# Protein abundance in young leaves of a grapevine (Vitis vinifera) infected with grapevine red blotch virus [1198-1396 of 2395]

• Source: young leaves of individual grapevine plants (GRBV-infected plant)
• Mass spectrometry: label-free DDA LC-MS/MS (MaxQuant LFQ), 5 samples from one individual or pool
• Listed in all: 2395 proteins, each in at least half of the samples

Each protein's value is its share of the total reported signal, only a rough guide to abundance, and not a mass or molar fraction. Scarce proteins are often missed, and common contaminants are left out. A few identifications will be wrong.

VIT_18s0001g12850 (50S ribosomal protein L31) [E0CQG2]: 30 ppm; VIT_12s0034g01210 (Plastid lipid-associated protein/fibrillin conserved domain-containing protein) [F6H913]: 30 ppm; VIT_17s0000g04690 (DNA-directed RNA polymerase) [D7SIQ7]: 30 ppm; VIT_06s0004g06760 (NADH:ubiquinone reductase (non-electrogenic)) [D7SJW3]: 30 ppm; VIT_18s0001g11630 (Allene oxide synthase 1, chloroplastic) [F6H025]: 30 ppm; VIT_17s0000g10250 (26S proteasome regulatory subunit RPN7) [D7SHA5]: 30 ppm; VIT_04s0008g06540 (Eukaryotic translation initiation factor 5A) [A5C3I9]: 30 ppm; VIT_17s0000g01640 (Myb-like domain-containing protein) [F6GST5]: 30 ppm.
VIT_05s0020g00720 (non-specific serine/threonine protein kinase) [A5CBM4]: 30 ppm; VIT_18s0122g00620 (NAD-dependent epimerase/dehydratase domain-containing protein) [D7UDF7]: 30 ppm, detected in 4 of 5; VITISV_030413 (Carotene epsilon-monooxygenase) [A5BL03]: 30 ppm; VIT_04s0023g02450 (Cysteine protease RD19A) [D7SP77]: 29 ppm; VIT_11s0016g03720 (Aspartate aminotransferase) [D7TBL7]: 29 ppm; VITISV_014431 (Ras-related protein RHN1) [A5AX18]: 29 ppm; VIT_14s0068g01030 (Cytochrome b-c1 complex subunit Rieske, mitochondrial) [F6H425]: 29 ppm; VITISV_012725 (RNA-polymerase II-associated protein 3-like C-terminal domain-containing protein) [A5ARA5]: 29 ppm, detected in 4 of 5.
VIT_16s0100g01280 (Cytochrome b5 heme-binding domain-containing protein) [A5C997]: 29 ppm; VIT_17s0000g07640 (Uncharacterized protein) [D7SHY4]: 29 ppm, detected in 4 of 5; VIT_01s0011g03410 (Ubiquitin receptor RAD23) [D7T959]: 29 ppm; VIT_06s0080g00280 (Probable sodium/metabolite cotransporter BASS4, chloroplastic) [D7TCW3]: 29 ppm, detected in 3 of 5; VIT_00s0499g00030 (Acyl-[acyl-carrier-protein] desaturase) [F6GZC7]: 29 ppm, detected in 4 of 5; VIT_03s0038g02130 (Uncharacterized protein) [F6I111]: 29 ppm; VIT_09s0002g07210 (Chaperone protein DnaJ) [D7U151]: 29 ppm; VIT_00s1506g00010 (Ras-related protein RABB1c) [F6GZB0]: 29 ppm.
VIT_14s0068g00220 (Eukaryotic translation initiation factor 3 subunit M) [D7SVA4]: 29 ppm; VIT_19s0015g01400 (DNA damage-inducible protein 1) [D7UAQ7]: 29 ppm; VIT_01s0146g00120 (Amidohydrolase-related domain-containing protein) [F6I1N0]: 29 ppm, detected in 3 of 5; VIT_12s0057g00670 (Uncharacterized protein) [F6HHM5]: 29 ppm; rps4 (Small ribosomal subunit protein uS4c) [Q0ZJ18]: 29 ppm; VITISV_002672 (Phospho-2-dehydro-3-deoxyheptonate aldolase) [A5C138]: 29 ppm; VIT_18s0001g09570 (NADP-dependent oxidoreductase domain-containing protein) [E0CPN2]: 29 ppm; VIT_13s0019g00320 (PsbP C-terminal domain-containing protein) [D7TLZ2]: 29 ppm.
VITISV_018906 (Glycine-rich protein 2) [A5BWB0]: 29 ppm; VIT_18s0001g12370 (Glucose-6-phosphate isomerase) [E0CQ39]: 29 ppm; VIT_06s0004g04060 (Glutelin type-D 1) [A5ARE0]: 28 ppm; VITISV_036125 (Mce/MlaD domain-containing protein) [A5AJN1]: 28 ppm; VIT_09s0002g06980 (PIFI-like Ig-like domain-containing protein) [D7U138]: 28 ppm; VIT_08s0056g00710 (HIT domain-containing protein) [F6HMU5]: 28 ppm; VIT_09s0002g02500 (Ubiquitin carboxyl-terminal hydrolase) [D7U032]: 28 ppm; VIT_15s0021g01420 (Hyaluronan/mRNA-binding protein domain-containing protein) [D7SLZ5]: 28 ppm.
VIT_10s0042g00800 (26S proteasome non-ATPase regulatory subunit 1 homolog) [D7TEW7]: 28 ppm; VIT_03s0180g00010 (Cysteine protease) [F6I5Z3]: 28 ppm; VIT_01s0011g00680 (40S ribosomal protein S19-3) [A5BGC5]: 28 ppm; VIT_04s0023g00600 (Isopentenyl diphosphate isomerase II(IPI2)) [F6GX19]: 28 ppm; VITISV_038240 (3-ketoacyl-CoA synthase) [A5BMG1]: 28 ppm, detected in 3 of 5; VIT_09s0002g04830 (RanBD1 domain-containing protein) [F6HX24]: 28 ppm; VIT_03s0017g02360 (ABC1-like kinase) [D7TUH7]: 28 ppm; VIT_01s0010g01200 (Delta(24)-sterol reductase) [F6HGH6]: 28 ppm.
VIT_06s0004g00830 (Serine/threonine-protein phosphatase) [A5AT05]: 28 ppm; VIT_04s0008g01690 (Nitrilase/cyanide hydratase and apolipoprotein N-acyltransferase family protein) [F6H3R7]: 28 ppm; VIT_10s0003g05630 (Coatomer subunit epsilon) [D7TKQ8]: 28 ppm; VIT_10s0003g01240 (14-3-3 domain-containing protein) [D7TJL0]: 28 ppm; VIT_04s0008g06880 (ER membrane protein complex subunit 4) [A5BA14]: 28 ppm; VIT_14s0171g00490 (Glucose-6-phosphate 1-dehydrogenase) [D7UBH2]: 28 ppm; VIT_19s0014g01570 (RRM domain-containing protein) [A5ADJ5]: 28 ppm, detected in 4 of 5; VIT_12s0035g01780 (NADPH-dependent pterin aldehyde reductase) [F6HK04]: 28 ppm.
VIT_07s0130g00480 (Protein fatty acid export 2, chloroplastic) [F6HGK6]: 28 ppm; VIT_11s0037g00930 (GDP-L-fucose synthase) [F6HYM8]: 28 ppm; VIT_19s0014g03350 (Peptidyl-prolyl cis-trans isomerase CYP38-like PsbQ-like domain-containing protein) [F6H280]: 27 ppm; VIT_17s0000g04910 (beta-aspartyl-peptidase) [D7SIN7]: 27 ppm, detected in 4 of 5; VIT_04s0023g03620 (26S proteasome non-ATPase regulatory subunit 4 homolog) [D7SNX7]: 27 ppm; VIT_05s0020g04800 (H15 domain-containing protein) [F6HDY7]: 27 ppm; VIT_15s0021g01760 (Palmitoyl-protein thioesterase 1) [D7SLX0]: 27 ppm; VITISV_026490 (Uroporphyrinogen decarboxylase) [A5AYA5]: 27 ppm, detected in 4 of 5.
VITISV_016426 (Acetylornithine deacetylase) [A5BNC5]: 27 ppm; VIT_03s0097g00510 (Oligopeptide transporter 4) [F6HW55]: 27 ppm; VIT_07s0031g01190 (MICOS complex subunit MIC60) [D7SW22]: 27 ppm; VIT_16s0039g01410 (Methyltransferase type 11 domain-containing protein) [F6HEC5]: 27 ppm; EIF6 (Eukaryotic translation initiation factor 6) [A5BR49]: 27 ppm; VIT_06s0004g01470 (Lipoxygenase) [F6GUA7]: 27 ppm; VIT_17s0000g02910 (Microbial collagenase) [D7SJ64]: 27 ppm; VIT_11s0052g00660 (Glucose-6-phosphate 1-epimerase) [D7SQC7]: 27 ppm.
VIT_13s0019g04590 (ArsA/GET3 Anion-transporting ATPase-like domain-containing protein) [F6HNE4]: 27 ppm; VIT_09s0002g03390 (Phosphotransferase) [F6HY93]: 27 ppm; VITISV_039450 (UspA domain-containing protein) [A5BW05]: 27 ppm; VIT_05s0077g00030 (Ammonium transporter) [F6HX05]: 27 ppm, detected in 4 of 5; VIT_00s0220g00130 (Enoyl reductase (ER) domain-containing protein) [A5AHT6]: 27 ppm, detected in 4 of 5; VITISV_012500 (1,2-dihydroxy-3-keto-5-methylthiopentene dioxygenase) [A5B5W6]: 27 ppm; VIT_15s0046g03590 (Short-chain dehydrogenase/reductase) [D7UC32]: 27 ppm; VIT_08s0105g00490 (Glutaredoxin domain-containing protein) [D7SY25]: 26 ppm.
VIT_13s0067g02950 (Macro domain-containing protein) [D7T4C9]: 26 ppm; Q6YH15 (3-phosphoshikimate 1-carboxyvinyltransferase): 26 ppm, detected in 4 of 5; VGT1 (Major facilitator superfamily (MFS) profile domain-containing protein) [D7T7Q9]: 26 ppm; VIT_13s0019g02350 (Mitochondrial glycoprotein) [D7TLM6]: 26 ppm; VITISV_007348 (fructose-bisphosphatase) [A5AFM1]: 26 ppm; VIT_05s0077g00410 (Stress-response A/B barrel domain-containing protein) [D7SYF3]: 26 ppm; VIT_01s0011g03200 (GDT1 family protein) [D7T981]: 26 ppm; VIT_18s0001g10800 (Alpha/beta hydrolase fold-3 domain-containing protein) [F6H008]: 26 ppm.
VIT_02s0025g03680 (Tubulin beta chain) [F6HUD5]: 26 ppm; VIT_05s0094g00990 (Glycosyltransferase) [A5BTJ4]: 26 ppm; VIT_12s0134g00060 (Uncharacterized protein) [A5AW13]: 26 ppm; VIT_16s0050g01490 (Uncharacterized protein) [E0CUS6]: 26 ppm; VIT_18s0001g03300 (Aminotransferase class I/classII large domain-containing protein) [E0CR92]: 26 ppm; VIT_04s0043g00380 (LOW protein: ammonium transporter 1-like protein) [F6HI12]: 26 ppm; VIT_01s0150g00400 (Calnexin-like 1) [D7TFL3]: 26 ppm; VIT_05s0020g00880 (5'-nucleotidase domain-containing protein 4) [D7T698]: 26 ppm.
VIT_09s0002g02400 (PRA1 family protein) [F6HY30]: 26 ppm; VIT_01s0137g00420 (Proteasome subunit beta type) [D7SME1]: 26 ppm; VIT_02s0025g03530 (Glutamate--cysteine ligase, chloroplastic) [D7TVZ7]: 26 ppm; VIT_08s0007g07350 (Uncharacterized protein) [F6HLB8]: 26 ppm; VITISV_040144 (Lipoyl-binding domain-containing protein) [A5B6T4]: 26 ppm; VIT_07s0005g04760 (Carbohydrate kinase PfkB domain-containing protein) [D7U3A6]: 25 ppm; VIT_00s0229g00020 (asparagine--tRNA ligase) [D7U3N1]: 25 ppm; VIT_01s0011g06540 (Transmembrane 9 superfamily member) [D7T8E1]: 25 ppm.
VIT_02s0025g01410 (Long-chain-fatty-acid--CoA ligase) [D7TVF4]: 25 ppm; VIT_08s0040g02540 (diaminopimelate epimerase) [F6HQY5]: 25 ppm; VIT_19s0014g00980 (folate gamma-glutamyl hydrolase) [F6H1W5]: 25 ppm; VIT_18s0001g07810 (HECT-type E3 ubiquitin transferase) [F6H151]: 25 ppm; VIT_03s0038g00800 (NADP-dependent oxidoreductase domain-containing protein) [D7U5G1]: 25 ppm; VIT_15s0021g00530 (Protein TRIGALACTOSYLDIACYLGLYCEROL 4, chloroplastic) [D7SM50]: 25 ppm; VIT_04s0008g00450 (Uncharacterized protein) [D7STJ2]: 25 ppm; atp8 (ATPase subunit 8) [B6VJW7]: 25 ppm, detected in 3 of 5.
VIT_02s0025g04610 (Uncharacterized protein) [F6HUI7]: 25 ppm, detected in 4 of 5; VIT_18s0041g00730 (eRF1/Pelota-like N-terminal domain-containing protein) [F6I3Y5]: 25 ppm; VIT_13s0067g00390 (Peptidase M50 domain-containing protein) [D7T4S2]: 25 ppm; VIT_14s0108g00080 (V-type proton ATPase subunit) [A5ACR7]: 25 ppm; VITISV_026634 (Reactive Intermediate Deaminase A, chloroplastic) [A5ATS8]: 25 ppm; VIT_14s0060g02410 (ACB domain-containing protein) [D7U9T2]: 25 ppm; VIT_06s0004g02840 (60S ribosomal protein L12) [F6GU07]: 25 ppm; VIT_03s0017g00640 (Dicarboxylate transporter 2.1, chloroplastic) [F6HTH8]: 25 ppm.
VIT_06s0004g00040 (Transcription factor Pur-alpha 1) [F6GUS0]: 25 ppm; VIT_01s0011g05360 (HMG-Y-related protein A) [D7T8P4]: 25 ppm; VITISV_005100 (PDZ domain-containing protein) [A5AQD5]: 25 ppm; VIT_09s0002g03200 (Complex III subunit II) [D7U090]: 25 ppm; VIT_09s0018g00400 (DUF1995 domain-containing protein) [F6HBR1]: 25 ppm; VIT_00s0250g00020 (Dual specificity protein phosphatase 4) [D7SYX3]: 25 ppm; VIT_07s0129g00320 (Formamidase) [F6HSU2]: 25 ppm; VITISV_040069 (UDP-glycosyltransferase 83A1) [A5BTV1]: 25 ppm.
VIT_03s0063g02300 (ATP-dependent Clp protease proteolytic subunit) [D7TPZ3]: 25 ppm; VIT_06s0009g03780 (NAD(P)-binding domain-containing protein) [D7T131]: 25 ppm; VIT_13s0019g00250 (Large ribosomal subunit protein uL23 N-terminal domain-containing protein) [F6HN96]: 25 ppm, detected in 4 of 5; VIT_06s0009g02320 (4-(cytidine 5'-diphospho)-2-C-methyl-D-erythritol kinase) [D7T1C6]: 25 ppm; VIT_06s0061g00010 (Mg-protoporphyrin IX chelatase) [D7SNG8]: 24 ppm, detected in 4 of 5; VIT_14s0006g03060 (30S ribosomal protein 3, chloroplastic) [F6HSE3]: 24 ppm, detected in 4 of 5; VIT_08s0040g00670 (4-alpha-glucanotransferase) [F6HQQ7]: 24 ppm; VIT_09s0054g00930 (7-dehydrocholesterol reductase) [F6GYL5]: 24 ppm.
VIT_18s0001g11750 (Small ribosomal subunit protein uS9c) [A5BPF9]: 24 ppm, detected in 4 of 5; VIT_15s0046g03700 (RmlD-like substrate binding domain-containing protein) [D7UC23]: 24 ppm; Pi2 (Putative inorganic phosphate transporter 1-7) [F6H8P9]: 24 ppm; VIT_01s0127g00440 (ADP-ribosylation factor) [F6HHV7]: 24 ppm; VIT_13s0019g01010 (Xanthoxin dehydrogenase) [F6GX78]: 24 ppm, detected in 3 of 5; VIT_01s0011g02180 (RRM domain-containing protein) [F6HF46]: 24 ppm; VIT_18s0001g03080 (LysM domain-containing protein) [F6H0S4]: 24 ppm; VIT_10s0042g00140 (Dihydroorotate dehydrogenase (quinone), mitochondrial) [F6HIN2]: 24 ppm.
VIT_00s0229g00110 (Agenet domain-containing protein) [F6I040]: 24 ppm; VIT_05s0062g00830 (S1 motif domain-containing protein) [D7U9K6]: 24 ppm, detected in 4 of 5; VIT_03s0038g02590 (PCI domain-containing protein) [F6I0Z2]: 24 ppm; VIT_05s0102g00480 (RNA helicase) [F6HYS8]: 24 ppm; VIT_18s0089g00350 (dynamin GTPase) [D7SN01]: 24 ppm; VIT_04s0008g06770 (MI domain-containing protein) [F6H343]: 24 ppm; VIT_19s0014g01550 (MORF/ORRM1/DAG-like MORF domain-containing protein) [F6H1X2]: 24 ppm; VIT_06s0004g03000 (glutaminase) [F6GTZ8]: 24 ppm.
VIT_08s0040g00600 (NAC-A/B domain-containing protein) [F6HQR1]: 24 ppm; VIT_12s0059g02250 (Large ribosomal subunit protein uL6c) [D7TEL8]: 24 ppm, detected in 4 of 5; rpl16 (Large ribosomal subunit protein uL16c) [Q0ZIY1]: 24 ppm; VITISV_002784 (Enoyl reductase (ER) domain-containing protein) [A5B4X2]: 23 ppm; VIT_14s0060g01680 (CTLH domain-containing protein) [D7U9Y9]: 23 ppm; VITISV_010789 (Rhodanese domain-containing protein) [A5C1X2]: 23 ppm; VIT_19s0014g03920 (Ubiquitinyl hydrolase 1) [F6H2F7]: 23 ppm; VIT_16s0050g00610 (60S ribosomal protein L36) [E0CV06]: 23 ppm.
VIT_00s2377g00010 (Uncharacterized protein) [F6H8E9]: 23 ppm; CHS3 (Chalcone synthase) [Q8W3P6]: 23 ppm, detected in 4 of 5; VITISV_038571 (NAP1-related protein 2) [A5AG47]: 23 ppm; VIT_05s0094g01110 (ACT domain-containing protein) [D7T2J8]: 23 ppm; VIT_11s0052g00030 (K Homology domain-containing protein) [F6GXK2]: 23 ppm; VIT_08s0058g00140 (Ammonium transporter) [F6GXV3]: 23 ppm; VIT_04s0008g00810 (Mitochondrial ATP synthase subunit G protein) [A5AY31]: 23 ppm, detected in 4 of 5; VIT_05s0020g03130 (Phytocyanin domain-containing protein) [D7T6V4]: 23 ppm.
VIT_14s0083g01010 (DSBA-like thioredoxin domain-containing protein) [D7SMN4]: 23 ppm; VIT_01s0026g01630 (2-oxoadipate dioxygenase/decarboxylase) [D7TNE6]: 23 ppm; VIT_09s0002g04010 (2Fe-2S ferredoxin-type domain-containing protein) [D7U0F6]: 23 ppm; VIT_08s0040g03100 (glutathione transferase) [D7TQB0]: 23 ppm; VIT_00s0259g00120 (Oligopeptide transporter 3) [D7SSK1]: 23 ppm; VIT_16s0100g01210 (SIS domain-containing protein) [D7TMR6]: 23 ppm; VIT_07s0104g01470 (Prokaryotic-type class I peptide chain release factors domain-containing protein) [D7TP29]: 23 ppm; VIT_09s0002g04220 (Ras-related protein Rab7) [D7U0H2]: 23 ppm.
VIT_17s0000g00110 (Rubredoxin-like domain-containing protein) [F6GT48]: 23 ppm; VIT_02s0025g00280 (Histidine kinase/HSP90-like ATPase domain-containing protein) [F6HUM9]: 23 ppm; VIT_08s0056g00620 (V-type proton ATPase subunit E) [F6HMT9]: 23 ppm; VIT_04s0008g00830 (NADH:ubiquinone oxidoreductase-like 20kDa subunit domain-containing protein) [F6H393]: 23 ppm; VIT_13s0067g01340 (Uncharacterized protein) [D7T4M3]: 23 ppm; VIT_00s0174g00190 (Large ribosomal subunit protein uL18 C-terminal eukaryotes domain-containing protein) [F6I1X5]: 23 ppm; VIT_17s0053g00680 (Protein argonaute 1) [F6HVU3]: 22 ppm; VIT_08s0007g05710 (FAD-binding PCMH-type domain-containing protein) [F6HLP5]: 22 ppm.
VIT_17s0000g01740 (Putative aspartyl aminopeptidase) [D7SGV2]: 22 ppm; VIT_05s0094g00420 (peptidylprolyl isomerase) [F6HAX0]: 22 ppm; VIT_17s0000g00290 (Alpha-mannosidase) [D7SH72]: 22 ppm; VIT_16s0098g00940 (Sigma 54 modulation/S30EA ribosomal protein C-terminal domain-containing protein) [F6H768]: 22 ppm; VIT_17s0000g08840 (Trans-2-enoyl-CoA reductase, mitochondrial) [D7SHN0]: 22 ppm; VIT_12s0028g02660 (Acyl-coenzyme A oxidase) [F6H4X3]: 22 ppm; VIT_06s0061g00460 (Lactoylglutathione lyase) [D7SND0]: 22 ppm; VIT_10s0116g00950 (Haloacid dehalogenase-like hydrolase domain-containing protein) [D7SM91]: 22 ppm.
VIT_01s0026g00610 (NLR family CARD domain-containing protein 3) [F6HPK8]: 22 ppm; VIT_07s0031g00460 (Nicotinate phosphoribosyltransferase) [F6H4J6]: 22 ppm, detected in 4 of 5; VIT_14s0171g00270 (COP9 signalosome complex subunit 3) [D7UBF1]: 22 ppm, detected in 3 of 5; VIT_00s0337g00060 (40S ribosomal protein S8) [D7UDV1]: 22 ppm; VITISV_026424 (PsbP C-terminal domain-containing protein) [A5BBL8]: 22 ppm; VIT_13s0067g03290 (Large ribosomal subunit protein uL10c) [F6HC67]: 22 ppm; VITISV_002812 (Histone H2A) [A5AKG7]: 22 ppm, detected in 4 of 5.